Title: Whole-cell proteome of mouse RAW264.7 macrophages after heat stress versus unstressed cells

Mouse RAW264.7 macrophages were exposed to elevated temperature, and their whole-cell proteomes were compared with those of cells kept at normal culture temperature. Quantification used label-free data-independent acquisition mass spectrometry. Heat stress disrupts protein folding and triggers chaperone induction, stress granule formation and changes in mitochondrial metabolism.

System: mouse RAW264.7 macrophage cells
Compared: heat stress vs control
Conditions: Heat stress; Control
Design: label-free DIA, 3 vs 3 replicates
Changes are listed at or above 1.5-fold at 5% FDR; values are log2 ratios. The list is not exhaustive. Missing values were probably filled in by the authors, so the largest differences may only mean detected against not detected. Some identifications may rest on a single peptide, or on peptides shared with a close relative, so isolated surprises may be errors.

Of 5288 proteins compared, 30 were higher and 81 lower in “Heat stress” than in “Control”.

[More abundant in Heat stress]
gene	accession	description	log2 fold change	same direction in	q
Trim32	Q8CH72	E3 ubiquitin-protein ligase TRIM32	+3.1	3/3	8e-05
Rgn	Q64374	Regucalcin	+2.8	3/3	0.01
Ccl9	P51670	C-C motif chemokine 9	+2.1	3/3	0.0004
Tmc5	Q32NZ6	Transmembrane channel-like protein 5	+1.9	3/3	2e-05
Spn	P15702	Leukosialin	+1.7	3/3	0.02
Ints9	Q8K114	Integrator complex subunit 9	+1.5	3/3	0.0009
Ccdc88a	Q5SNZ0	Girdin	+1.3	3/3	0.02
Ppie	Q9QZH3	Peptidyl-prolyl cis-trans isomerase E	+1.2	3/3	9e-05
Rap2c	Q8BU31	Ras-related protein Rap-2c	+1.1	3/3	0.004
Carhsp1	Q9CR86	Calcium-regulated heat stable protein 1	+1.1	3/3	0.002
Sirt1	Q923E4	NAD-dependent protein deacetylase sirtuin-1	+1.1	3/3	0.005
Cenpe	Q6RT24	Centromere-associated protein E	+1.0	3/3	0.03
Pdk3	Q922H2	[Pyruvate dehydrogenase (acetyl-transferring)] kinase isozyme 3, mitochondrial	+1.0	3/3	8e-05
Polr2e	Q80UW8	DNA-directed RNA polymerases I, II, and III subunit RPABC1	+0.9	3/3	0.0002
Gemin5	Q8BX17	Gem-associated protein 5	+0.9	3/3	0.0005
Mrgbp	Q9DAT2	MRG/MORF4L-binding protein	+0.9	3/3	0.05
Tomm34	Q9CYG7	Mitochondrial import receptor subunit TOM34	+0.9	3/3	8e-05
Actbl2	Q8BFZ3	Beta-actin-like protein 2	+0.8	3/3	0.01
Ap4m1	Q9JKC7	AP-4 complex subunit mu-1	+0.8	3/3	0.02
Ssbp1	Q9CYR0	Single-stranded DNA-binding protein, mitochondrial	+0.8	3/3	0.0009
Efl1	Q8C0D5	Elongation factor-like GTPase 1	+0.8	3/3	0.01
Agpat3	Q9D517	1-acyl-sn-glycerol-3-phosphate acyltransferase gamma	+0.8	3/3	0.03
Rbm43	Q99J64	RNA-binding protein 43	+0.7	3/3	0.03
Bcap29	Q61334	B-cell receptor-associated protein 29	+0.7	3/3	0.02
Ifrd1	P19182	Interferon-related developmental regulator 1	+0.7	3/3	0.01
Ercc6l	Q8BHK9	DNA excision repair protein ERCC-6-like	+0.7	3/3	0.01
Slc7a6	Q8BGK6	Y+L amino acid transporter 2	+0.7	3/3	0.02
Canx	P35564	Calnexin	+0.6	3/3	0.0003
Syngr2	O55101	Synaptogyrin-2	+0.6	3/3	0.0003
Adam9	Q61072	Disintegrin and metalloproteinase domain-containing protein 9	+0.6	3/3	0.03

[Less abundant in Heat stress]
gene	accession	description	log2 fold change	same direction in	q
Lgmn	O89017	Legumain	-3.2	3/3	2e-06
Tmem123	Q91Z22	Porimin	-2.4	3/3	0.002
Derpc	P0CG14	Decreased expression in renal and prostate cancer protein	-2.3	3/3	0.03
Endog	O08600	Endonuclease G, mitochondrial	-2.0	3/3	0.001
Btg1	P62325	Protein BTG1	-2.0	3/3	0.003
Ngrn	Q99KS2	Neugrin	-1.7	3/3	0.002
Acsf2	Q8VCW8	Medium-chain acyl-CoA ligase ACSF2, mitochondrial	-1.5	3/3	0.005
Grpel2	O88396	GrpE protein homolog 2, mitochondrial	-1.5	3/3	0.03
Cd276	Q8VE98	CD276 antigen	-1.5	3/3	0.006
Cpt2	P52825	Carnitine O-palmitoyltransferase 2, mitochondrial	-1.4	3/3	2e-05
Alkbh1	P0CB42	Nucleic acid dioxygenase ALKBH1	-1.4	3/3	0.04
Tpm2	P58774	Tropomyosin beta chain	-1.3	3/3	0.002
Hadhb	Q99JY0	Trifunctional enzyme subunit beta, mitochondrial	-1.2	3/3	7e-05
Csf1r	P09581	Macrophage colony-stimulating factor 1 receptor	-1.2	3/3	8e-05
Ndufaf7	Q9CWG8	Protein arginine methyltransferase NDUFAF7, mitochondrial	-1.2	3/3	0.03
Etv3	Q8R4Z4	ETS translocation variant 3	-1.2	3/3	0.05
Rpusd4	Q9CWX4	Pseudouridylate synthase RPUSD4, mitochondrial	-1.1	3/3	0.0003
Itm2c	Q91VK4	Integral membrane protein 2C	-1.1	3/3	0.02
Ddx28	Q9CWT6	Probable ATP-dependent RNA helicase DDX28	-1.1	3/3	0.005
Dcaf12l1	Q8CBW4	DDB1- and CUL4-associated factor 12-like protein 1	-1.1	3/3	0.002
Ctsl	P06797	Procathepsin L	-1.1	3/3	0.0004
Sdhaf2	Q8C6I2	Succinate dehydrogenase assembly factor 2, mitochondrial	-1.1	3/3	0.03
Q922M7	Q922M7	Ashwin	-1.0	3/3	0.04
Cox17	P56394	Cytochrome c oxidase copper chaperone	-1.0	3/3	0.001
Pdp2	Q504M2	[Pyruvate dehydrogenase [acetyl-transferring]]-phosphatase 2, mitochondrial	-1.0	3/3	0.01
Junb	P09450	Transcription factor JunB	-1.0	3/3	0.005
Stat5a	P42230	Signal transducer and activator of transcription 5A	-1.0	3/3	0.04
Rbsn	Q80Y56	Rabenosyn-5	-1.0	3/3	0.02
Hadha	Q8BMS1	Trifunctional enzyme subunit alpha, mitochondrial	-1.0	3/3	7e-05
Trub1	Q8C0D0	Pseudouridylate synthase TRUB1	-0.9	3/3	0.03
Ccdc137	Q8R0K4	Coiled-coil domain-containing protein 137	-0.9	3/3	0.007
Pex39	Q9D727	Peroxisomal biogenesis factor 39	-0.9	3/3	0.005
Ctsb	P10605	Cathepsin B	-0.9	3/3	8e-05
Gatb	Q99JT1	Glutamyl-tRNA(Gln) amidotransferase subunit B, mitochondrial	-0.9	3/3	0.001
Ddt	O35215	D-dopachrome decarboxylase	-0.9	3/3	8e-05
Rlim	Q9WTV7	E3 ubiquitin-protein ligase RLIM	-0.8	3/3	0.01
Ramac	Q9CQY2	RNA guanine-N7 methyltransferase activating subunit	-0.8	3/3	0.002
Ncs1	Q8BNY6	Neuronal calcium sensor 1	-0.8	3/3	0.008
Elf2	Q9JHC9	ETS-related transcription factor Elf-2	-0.8	3/3	0.02
Slc27a1	Q60714	Long-chain fatty acid transport protein 1	-0.8	3/3	0.05
Plekhs1	Q8BW88	Pleckstrin homology domain-containing family S member 1	-0.8	3/3	0.02
Fxyd5	P97808	FXYD domain-containing ion transport regulator 5	-0.8	3/3	0.001
Pigc	Q9CXR4	Phosphatidylinositol N-acetylglucosaminyltransferase subunit C	-0.8	3/3	0.03
Stmn1	P54227	Stathmin	-0.8	3/3	0.0001
Tmbim6	Q9D2C7	Bax inhibitor 1	-0.8	3/3	0.02
Rps13	P62301	Small ribosomal subunit protein uS15	-0.8	3/3	0.0001
Cmc2	Q8K199	COX assembly mitochondrial protein 2 homolog	-0.8	3/3	0.007
Dido1	Q8C9B9	Death-inducer obliterator 1	-0.8	3/3	0.02
Spty2d1	Q68FG3	Protein SPT2 homolog	-0.7	3/3	0.02
Lilrb4a	Q64281	Leukocyte immunoglobulin-like receptor subfamily B member 4A	-0.7	3/3	0.01
Noa1	Q9JJG9	Nitric oxide-associated protein 1	-0.7	3/3	0.04
Snrpd1	P62315	Small nuclear ribonucleoprotein Sm D1	-0.7	3/3	0.0001
Chchd2	Q9D1L0	Coiled-coil-helix-coiled-coil-helix domain-containing protein 2	-0.7	3/3	0.0002
Efr3a	Q8BG67	Protein EFR3 homolog A	-0.7	3/3	0.02
Maea	Q4VC33	E3 ubiquitin-protein transferase MAEA	-0.7	3/3	0.01
Mrpl14	Q9D1I6	Large ribosomal subunit protein uL14m	-0.7	3/3	0.002
Bud13	Q8R149	BUD13 homolog	-0.7	3/3	0.02
Tcp11l2	Q8K1H7	T-complex protein 11-like protein 2	-0.7	3/3	0.04
Sirpa	P97797	Tyrosine-protein phosphatase non-receptor type substrate 1	-0.7	3/3	0.0004
Cbll1	Q9JIY2	E3 ubiquitin-protein ligase Hakai	-0.7	3/3	0.04
Me1	P06801	NADP-dependent malic enzyme	-0.7	3/3	0.01
Sugp1	Q8CH02	SURP and G-patch domain-containing protein 1	-0.7	3/3	0.02
Ftl1	P29391	Ferritin light chain 1	-0.7	3/3	0.0002
Ccdc12	Q8R344	Coiled-coil domain-containing protein 12	-0.7	3/3	0.02
Sco1	Q5SUC9	Protein SCO1 homolog, mitochondrial	-0.7	3/3	0.02
Dnajc15	Q78YY6	DnaJ homolog subfamily C member 15	-0.7	3/3	0.009
Usp28	Q5I043	Ubiquitin carboxyl-terminal hydrolase 28	-0.6	3/3	0.02
Nr2c2	P49117	Nuclear receptor subfamily 2 group C member 2	-0.6	3/3	0.03
Trip4	Q9QXN3	Activating signal cointegrator 1	-0.6	3/3	0.05
Trub2	Q91WG3	Pseudouridylate synthase TRUB2, mitochondrial	-0.6	3/3	0.05
Mccc1	Q99MR8	Methylcrotonoyl-CoA carboxylase subunit alpha, mitochondrial	-0.6	3/3	0.009
Ubl7	Q91W67	Ubiquitin-like protein 7	-0.6	3/3	0.03
Cebpb	P28033	CCAAT/enhancer-binding protein beta	-0.6	3/3	0.0007
Hddc3	Q9D114	Guanosine-3',5'-bis(diphosphate) 3'-pyrophosphohydrolase MESH1	-0.6	3/3	0.04
Ctsz	Q9WUU7	Cathepsin Z	-0.6	3/3	0.0009
Grsf1	Q8C5Q4	G-rich sequence factor 1	-0.6	3/3	0.01
Mipep	A6H611	Mitochondrial intermediate peptidase	-0.6	3/3	0.006
Cycs	P62897	Cytochrome c, somatic	-0.6	3/3	0.004
Ctsa	P16675	Lysosomal protective protein	-0.6	3/3	0.003
Gatc	Q8CBY0	Glutamyl-tRNA(Gln) amidotransferase subunit C, mitochondrial	-0.6	3/3	0.02
Chchd5	Q9CQP3	Coiled-coil-helix-coiled-coil-helix domain-containing protein 5	-0.6	3/3	0.01

Several mitochondrial fatty acid oxidation enzymes are lower after heat stress, including Cpt2, both subunits of the trifunctional enzyme (Hadha, Hadhb) and Acsf2, alongside mitochondrial assembly and translation factors such as Cox17, Sco1, Sdhaf2 and Mrpl14. The lysosomal proteases legumain and cathepsin L also decrease. Among the higher proteins are the deacetylase Sirt1 and the pyruvate dehydrogenase kinase Pdk3, which restricts pyruvate entry into mitochondrial oxidation.